== 11-Deoxycorticosterone ==

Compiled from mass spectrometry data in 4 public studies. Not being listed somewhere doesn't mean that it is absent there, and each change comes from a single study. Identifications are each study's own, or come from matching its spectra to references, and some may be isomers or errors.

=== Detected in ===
  liver (Rattus norvegicus)	2 studies
  skin (Homo sapiens)	1 study
  blood plasma (Mus musculus)	1 study
  adrenal gland (Rattus norvegicus)	1 study
  blood plasma (Rattus norvegicus)	1 study
  placenta (Rattus norvegicus)	1 study
  fetal liver (Rattus norvegicus)	1 study
  fetal brain (Rattus norvegicus)	1 study